**THBS1 Thrombospondin-1, Homo sapiens (entries 1 to 290 of 1162)**

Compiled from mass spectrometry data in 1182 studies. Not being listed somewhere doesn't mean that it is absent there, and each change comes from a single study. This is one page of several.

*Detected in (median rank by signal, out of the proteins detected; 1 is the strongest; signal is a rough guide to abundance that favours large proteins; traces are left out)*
blood platelets  rank 6 of 2600 (4 studies, 5 to 9)
platelets  rank 7 of 3100 (7 studies, 4 to 35)
SCC13 cells  rank 13 of 4400 (1 study)
endothelial colony forming cells  rank 19 of 8300 (1 study)
iPSC-derived endothelial cells  rank 19 of 6700 (1 study)
liver endothelial cells  rank 22 of 8400 (1 study)
blood outgrowth endothelial cells  rank 25 of 8300 (1 study)
3D bone model  rank 16 of 3300 (1 study)
HFFF2 cells  rank 23 of 6700 (1 study)
osteoblasts  rank 29 of 7100 (1 study)
placenta barrier model  rank 29 of 7000 (1 study)
cardiac endothelial cells  rank 32 of 8400 (1 study)
N/TERT-1 keratinocytes  rank 31 of 6900 (1 study)
HBLAK cells  rank 19 of 2400 (1 study)
fibroblasts (Homo sapiens with Murine respirovirus)  rank 38 of 7300 (1 study)
aortic endothelial cells  rank 38 of 6100 (2 studies, 21 to 55)
pancreatic tumor stroma  rank 22 of 1900 (1 study)
leukocytes  rank 16 of 880 (1 study)
urothelial cells  rank 51 of 7500 (1 study)
outer annulus fibrosus  rank 23 of 1500 (1 study)
pancreatic β-like cell spheroids  rank 30 of 2400 (1 study)
N/TERT keratinocytes  rank 43 of 4700 (1 study)
urothelial cells (Homo sapiens with BK polyomavirus)  rank 59 of 7500 (1 study)
cerebral thrombus  rank 19 of 530 (1 study)
olfactory neuroepithelial cells  rank 45 of 2900 (1 study)
brain endothelial cells  rank 77 of 8500 (1 study)
internal thoracic artery endothelial cells  rank 49 of 3000 (1 study)
dermal lymphatic endothelial cells  rank 62 of 4600 (1 study)
lung microvascular endothelial cells  rank 62 of 4600 (1 study)
Tig120 fibroblasts  rank 54 of 3500 (1 study)
HUVEC  rank 73 of 6000 (7 studies, 32 to 540)
cortex-derived Silk-Ovarioids  rank 23 of 580 (1 study)
epidermis of skin equivalent  rank 60 of 3700 (1 study)
mesangial cells  rank 83 of 6800 (1 study)
lung endothelial cells  rank 95 of 8500 (1 study)
endothelial cells  rank 69 of 4300 (1 study)
kidney tubular epithelial cells  rank 100 of 9200 (1 study)
kidney endothelial cells  rank 100 of 8500 (1 study)
amnion  rank 53 of 2100 (1 study)
articular cartilage middle zone  rank 12 of 110 (1 study)
gingival fibroblasts (Homo sapiens with Human alphaherpesvirus 1)  rank 84 of 5200 (1 study)
fibroblasts (Homo sapiens with Human betaherpesvirus 5)  rank 97 of 6900 (1 study)
annulus fibrosus  rank 12 of 100 (1 study)
bone marrow-derived mesenchymal stromal cells  rank 31 of 650 (1 study)
pancreatic tumor  rank 88 of 5100 (4 studies, 56 to 110)
mural thrombus  rank 52 of 1700 (1 study)
MRC-5 cells (Homo sapiens with Simian adenovirus Y25 with Severe acute respiratory syndrome coronavirus 2)  rank 97 of 5900 (1 study)
HFFF-TERT fibroblasts  rank 110 of 6900 (2 studies, 60 to 150)
valve interstitial cells  rank 110 of 7600 (1 study)
abdominal aorta  rank 32 of 600 (1 study)
spleen  rank 76 of 3200 (1 study)
exhaled breath condensate (Homo sapiens with Mycobacterium tuberculosis)  rank 21 of 240 (1 study)
myoblasts  rank 70 of 2700 (2 studies, 67 to 73)
myoblasts (Homo sapiens with Zika virus)  rank 79 of 3300 (1 study)
medulla-derived Silk-Ovarioids  rank 34 of 580 (1 study)
skull  rank 94 of 4200 (2 studies, 54 to 130)
brain microvascular endothelial cells  rank 100 of 4900 (5 studies, 29 to 310)
platelet-rich fibrin  rank 20 of 180 (1 study)
WI-38 cells  rank 82 of 2500 (1 study)
ECRF24 cells  rank 95 of 3300 (1 study)
KYSE-270 cells  rank 150 of 8300 (1 study)
thrombus  rank 72 of 1800 (2 studies, 16 to 130)
inner annulus fibrosus  rank 54 of 970 (1 study)
ACHN cells  rank 100 of 3400 (1 study)
articular cartilage  rank 45 of 630 (3 studies, 14 to 210)
articular cartilage deep zone  rank 18 of 99 (1 study)
lentoid bodies  rank 170 of 8700 (1 study)
bone marrow mesenchymal stromal cells  rank 130 of 4800 (2 studies, 110 to 150)
NP/inner annulus fibrosus  rank 60 of 990 (1 study)
MRC-5 cells  rank 110 of 3500 (3 studies, 63 to 1400)
hTERT RPE-1 cells  rank 160 of 7100 (3 studies, 120 to 700)
luminal progenitor cells  rank 150 of 5800 (1 study)
renal proximal tubular epithelial cells  rank 170 of 7500 (1 study)
renal proximal tubular epithelial cells (Homo sapiens with BK polyomavirus)  rank 180 of 7500 (1 study)
HFFF-TERT fibroblasts (Homo sapiens with Vaccinia virus)  rank 170 of 6900 (2 studies, 41 to 300)
bone marrow stromal cells  rank 110 of 2800 (2 studies, 80 to 140)
lymph node perfusate  rank 80 of 1500 (1 study)
umbilical vein endothelial cells  rank 150 of 5400 (5 studies, 93 to 940)
ARPE-19 cells  rank 170 of 6600 (2 studies, 54 to 290)
OKF6/TERT1 cells  rank 140 of 4100 (1 study)
cardiac fibroblasts  rank 120 of 3200 (2 studies, 110 to 140)
peripheral blood mononuclear cells  rank 160 of 5200 (3 studies, 61 to 940)
nucleus pulposus  rank 66 of 830 (1 study)
carotid atherosclerotic plaque  rank 130 of 3000 (2 studies, 82 to 170)
dental pulp stem cells  rank 150 of 4400 (1 study)
iPSC-derived myoblasts  rank 180 of 5700 (1 study)
metastatic pancreatic ductal adenocarcinoma tumor  rank 200 of 7000 (1 study)
coronary artery smooth muscle cells  rank 150 of 3600 (2 studies)
articular cartilage superficial zone  rank 28 of 120 (1 study)
pleura  rank 190 of 5500 (1 study)
bone marrow mesenchymal stem cells  rank 160 of 4000 (3 studies, 34 to 220)
vertebra  rank 200 of 5700 (1 study)
lung fibroblasts on scaffold  rank 52 of 390 (1 study)
olfactory mucosa  rank 150 of 3300 (1 study)
vertebra bone marrow  rank 200 of 5400 (1 study)
muscle-tendon tissue  rank 150 of 3000 (1 study)
mitral valve  rank 120 of 1900 (2 studies, 90 to 150)
epidermal keratinocytes  rank 130 of 2100 (2 studies, 120 to 140)
endometrial stromal cells  rank 100 of 1300 (1 study)
kidney perfusate  rank 51 of 310 (1 study)
dermal fibroblasts  rank 210 of 5300 (10 studies, middle half 77 to 430)
hepatic stellate cells  rank 240 of 6400 (1 study)
jaw bone  rank 42 of 190 (1 study)
metastatic tumor  rank 140 of 2100 (1 study)
aortic valve  rank 200 of 3800 (1 study)
trigeminal ganglion  rank 160 of 2300 (1 study)
IMR-90 cells  rank 280 of 7500 (1 study)
SCC61 cells  rank 190 of 3300 (1 study)
hTERT-BJ-5ta fibroblasts  rank 160 of 2300 (1 study)
vestibular schwannoma  rank 80 of 530 (1 study)
1BR3-hTERT cells  rank 300 of 7400 (1 study)
pelvis  rank 260 of 5400 (1 study)
HFFF-TERT fibroblasts (Homo sapiens with human cytomegalovirus)  rank 270 of 5800 (1 study)
myotubes  rank 180 of 2500 (3 studies, 140 to 1600)
foreskin fibroblasts  rank 200 of 3000 (3 studies, 32 to 490)
SNU-423 cells  rank 300 of 6600 (1 study)
TIG-3 cells  rank 310 of 6700 (1 study)
fibroblasts  rank 290 of 5700 (6 studies, 13 to 1300)
HFF-1 cells  rank 260 of 4700 (4 studies, 110 to 980)
exhaled breath condensate  rank 64 of 270 (1 study)
sweat  rank 120 of 920 (2 studies)
CuFi-5 cells  rank 240 of 3700 (1 study)
coronary artery endothelial cells  rank 260 of 3900 (4 studies, 49 to 450)
EA.hy926 cells  rank 370 of 7900 (2 studies, 360 to 370)
amniotic fluid cells  rank 170 of 1800 (3 studies, 140 to 1200)
alveolar type 2 epithelial cells  rank 210 of 2600 (1 study)
pelvis bone marrow  rank 310 of 5500 (1 study)
PEO1 cells  rank 340 of 6300 (1 study)
K029A cells  rank 340 of 6300 (1 study)
bone marrow stromal stem cells  rank 260 of 3700 (1 study)
SU.86.86 cells  rank 390 of 7900 (1 study)
HFF cells infected with parasites (Toxoplasma gondii with Homo sapiens)  rank 280 of 4000 (1 study)
cartilage  rank 110 of 620 (1 study)
skin fibroblasts  rank 290 of 4100 (9 studies, middle half 120 to 520)
colon organoids  rank 390 of 7500 (1 study)
CD34+ bone marrow cells  rank 290 of 4100 (1 study)
HFF-1 cells (Homo sapiens with Monkeypox virus)  rank 250 of 3000 (1 study)
ovarian carcinoma  rank 300 of 4400 (1 study)
pancreatic stellate cells  rank 140 of 1000 (1 study)
ovarian tumor  rank 390 of 7300 (3 studies, 370 to 1500)
meibomian gland carcinoma cells  rank 280 of 3800 (1 study)
liver metastasis  rank 380 of 7000 (1 study)
HPDE cells  rank 230 of 2500 (1 study)
red blood cells  rank 100 of 520 (4 studies, 24 to 550)
skull bone marrow  rank 310 of 4300 (1 study)
Caki-1 cells  rank 280 of 3400 (1 study)
occipital artery  rank 310 of 4200 (1 study)
dentin  rank 53 of 120 (1 study)
femoral artery  rank 300 of 3600 (1 study)
gingival epithelial cells  rank 170 of 1100 (1 study)
tooth dentine  rank 56 of 120 (1 study)
limbal epithelial stem cells  rank 340 of 4100 (1 study)
bronchial epithelial cells (Homo sapiens with Severe acute respiratory syndrome coronavirus 2)  rank 390 of 5400 (1 study)
SNU-387 cells  rank 430 of 6300 (2 studies, 350 to 500)
HFF-1 cells (Homo sapiens with Human betaherpesvirus 5)  rank 380 of 5100 (1 study)
bronchial epithelial cells (Homo sapiens with Severe acute respiratory syndrome-related coronavirus)  rank 400 of 5400 (1 study)
JSQ-3 cells  rank 310 of 3300 (1 study)
carotid artery  rank 190 of 1200 (2 studies, 160 to 220)
HFFF-TERT fibroblasts (Homo sapiens with Human betaherpesvirus 5)  rank 460 of 7000 (2 studies, 90 to 830)
intracellular in epithelial cells (Pseudomonas aeruginosa with Homo sapiens)  rank 360 of 4200 (1 study)
coronary artery  rank 160 of 880 (1 study)
peripheral blood leukemia cells  rank 420 of 5600 (3 studies, 98 to 560)
cardiac microtissue  rank 320 of 3300 (1 study)
C-28/I2 cells  rank 350 of 3800 (1 study)
craniopharyngioma  rank 350 of 3600 (1 study)
SK-OV-3 cells  rank 400 of 4800 (3 studies, 150 to 2200)
thoracic aorta  rank 480 of 6800 (1 study)
mesenchymal stem cells  rank 410 of 4800 (4 studies, 180 to 880)
Hep3B2.1-7 cells  rank 480 of 6600 (1 study)
menstrual blood-derived mesenchymal stem cells  rank 210 of 1300 (1 study)
arterial media  rank 160 of 670 (1 study)
intermediate monocytes  rank 390 of 4100 (1 study)
wound fluid  rank 170 of 750 (1 study)
bronchial epithelial cells  rank 380 of 3700 (3 studies, 320 to 620)
U251 cells  rank 420 of 4500 (2 studies, 300 to 530)
follicular fluid  rank 200 of 980 (1 study)
breast tumor  rank 360 of 3200 (9 studies, middle half 230 to 730)
astrocytes  rank 400 of 4000 (3 studies, 390 to 820)
pancreatic stroma  rank 280 of 2000 (1 study)
diffuse intrinsic pontine glioma cells  rank 320 of 2600 (1 study)
midbrain organoids  rank 500 of 6300 (1 study)
sonicate fluid  rank 330 of 2700 (1 study)
blood serum  rank 130 of 390 (25 studies, middle half 120 to 160)
RT-112 cells  rank 340 of 2600 (2 studies, 240 to 430)
placental villi (Homo sapiens with Zika virus)  rank 380 of 3200 (1 study)
lung adenocarcinoma  rank 470 of 4800 (2 studies, 320 to 620)
iPSC-derived cardiac cells  rank 560 of 6800 (1 study)
CHME3 cells  rank 420 of 3800 (1 study)
palmar fascia  rank 86 of 160 (1 study)
placental villi  rank 390 of 3200 (1 study)
infrarenal aorta  rank 330 of 2300 (1 study)
feces  rank 170 of 610 (1 study)
medulloblastoma tumor  rank 630 of 8300 (1 study)
BPH1 cells  rank 280 of 1600 (1 study)
BJ-5ta cells  rank 560 of 6400 (1 study)
SCC-25 cells  rank 400 of 3300 (1 study)
monocytes (Homo sapiens with Zika virus)  rank 380 of 2800 (1 study)
vertebral bone marrow  rank 200 of 760 (1 study)
bone marrow plasma cells  rank 380 of 2800 (1 study)
surgical drain fluid  rank 300 of 1700 (1 study)
SW1710 cells  rank 360 of 2500 (1 study)
RPTEC/TERT1 cells  rank 380 of 2700 (1 study)
pancreatic cancer cell lines  rank 440 of 3500 (1 study)
sural nerve  rank 230 of 920 (1 study)
RCC4 cells  rank 590 of 6300 (1 study)
skeletal muscle myotubes  rank 430 of 3300 (1 study)
LS174T cells  rank 590 of 6000 (1 study)
thyroid  rank 340 of 1900 (1 study)
adipose-derived stem cells  rank 430 of 3100 (1 study)
HBEC3-KT cells  rank 530 of 4600 (1 study)
drain fluid  rank 300 of 1500 (1 study)
Ishikawa cells  rank 650 of 6800 (1 study)
saliva (microbial community with Homo sapiens)  rank 280 of 1200 (2 studies, 140 to 420)
peripheral blood AML blasts  rank 590 of 5500 (1 study)
bone marrow mesenchymal progenitor cells  rank 470 of 3500 (1 study)
pancreatic neuroendocrine neoplasm  rank 660 of 7000 (1 study)
LM2 cells  rank 690 of 7400 (1 study)
OE19 cells  rank 460 of 3200 (1 study)
EGI-1 cells  rank 620 of 5800 (1 study)
breast  rank 390 of 2300 (6 studies, 310 to 670)
meninges  rank 440 of 2800 (2 studies, 22 to 860)
astrocytes (Homo sapiens with Human immunodeficiency virus 1 with Severe acute respiratory syndrome coronavirus 2)  rank 630 of 5600 (1 study)
KGN cells  rank 540 of 4100 (3 studies, 140 to 600)
kidney tubulointerstitium  rank 700 of 6800 (1 study)
synovial fibroblasts  rank 540 of 4100 (2 studies, 430 to 660)
decidua  rank 370 of 1900 (1 study)
lung tumor  rank 600 of 4700 (5 studies, 310 to 860)
bile duct  rank 600 of 4600 (1 study)
bile  rank 400 of 2000 (2 studies, 360 to 430)
blood  rank 280 of 950 (3 studies, 140 to 410)
oral squamous cell carcinoma  rank 620 of 4600 (1 study)
trophectoderm stem cells  rank 500 of 3000 (1 study)
fibroblasts (Homo sapiens with human cytomegalovirus)  rank 750 of 6600 (1 study)
lymph  rank 150 of 250 (1 study)
astrocytes (Homo sapiens with Severe acute respiratory syndrome coronavirus 2)  rank 690 of 5600 (1 study)
kidney cortex  rank 640 of 4600 (2 studies, 480 to 810)
uterosacral ligament  rank 280 of 870 (1 study)
keratinocytes  rank 600 of 4000 (5 studies, 52 to 720)
temporal artery  rank 620 of 4200 (1 study)
HGEK-16 gingival keratinocytes (Homo sapiens with Aggregatibacter aphrophilus with Aggregatibacter actinomycetemcomitans)  rank 560 of 3300 (1 study)
thyroid gland  rank 630 of 4100 (2 studies, 620 to 640)
tumor pericytes  rank 740 of 5600 (1 study)
urine  rank 330 of 1100 (11 studies, middle half 260 to 490)
HMC3 cells  rank 890 of 8100 (2 studies, 250 to 1500)
vertebral bone  rank 190 of 360 (1 study)
epiretinal membrane  rank 340 of 1200 (1 study)
nasal mucosa  rank 500 of 2400 (2 studies, 460 to 540)
pancreatic tumor epithelium  rank 570 of 3200 (1 study)
DKFZ-BT66 cells  rank 790 of 5700 (1 study)
NCI-H1568 cells  rank 880 of 7200 (1 study)
blood plasma  rank 210 of 390 (40 studies, middle half 170 to 250)
umbilical artery  rank 240 of 500 (1 study)
prostate tumor xenograft  rank 420 of 1500 (1 study)
saliva  rank 300 of 770 (5 studies, 270 to 550)
HaCaT cells (Homo sapiens with Human alphaherpesvirus 1)  rank 840 of 5800 (1 study)
A375 cells  rank 870 of 6000 (12 studies, middle half 450 to 1600)
blood plasma (Homo sapiens with Severe acute respiratory syndrome coronavirus 2)  rank 190 of 290 (1 study)
sputum  rank 490 of 1900 (2 studies, 390 to 600)
NB4 cells  rank 700 of 3800 (1 study)
monocytes  rank 660 of 3400 (2 studies, 430 to 880)
liver sinusoidal endothelial cells  rank 940 of 6800 (1 study)
HGEK-16 gingival keratinocytes  rank 630 of 3100 (1 study)
articular chondrocytes  rank 720 of 4000 (2 studies, 53 to 1400)
CD4+CCR6+ T cells  rank 830 of 5000 (1 study)
BJ fibroblasts  rank 590 of 2500 (1 study)
HT-1080 cells  rank 1100 of 8200 (3 studies, 900 to 2600)
Hs68 cells  rank 410 of 1200 (1 study)
adrenal medulla  rank 600 of 2400 (1 study)
colorectal tumor  rank 780 of 4000 (5 studies, 460 to 1500)
SK-HEP-1 cells  rank 740 of 3600 (1 study)
Merkel cell carcinoma xenograft tumor (Homo sapiens with Mus musculus)  rank 1300 of 11000 (1 study)
kidney  rank 680 of 3000 (8 studies, middle half 560 to 770)
MDA-MB-231 cells  rank 870 of 4700 (31 studies, middle half 670 to 1200)
cervical squamous cell carcinoma cells  rank 1000 of 6300 (1 study)
SKOV3-IP1 cells  rank 1000 of 6300 (1 study)
cartilage chondrocytes  rank 720 of 3100 (1 study)
iPSC-derived astrocytes  rank 1100 of 6800 (4 studies, 730 to 2000)
placenta  rank 590 of 2000 (2 studies, 490 to 680)
epidermis  rank 570 of 1900 (1 study)
NCH82 cells  rank 670 of 2600 (1 study)
VM-Cub-1 cells  rank 650 of 2400 (1 study)
blood neutrophils  rank 790 of 3500 (4 studies, 100 to 3000)
MelJuSo cells  rank 950 of 5000 (2 studies, 150 to 1800)
liver spheroids  rank 1000 of 5900 (1 study)
SW1990 cells  rank 1100 of 7000 (1 study)
urinary bladder  rank 760 of 3100 (2 studies, 180 to 1300)
tumor  rank 1100 of 6200 (1 study)
GAMG cells  rank 1100 of 7000 (2 studies)
MD55A3 cells  rank 1200 of 7700 (1 study)
mammary gland  rank 420 of 950 (1 study)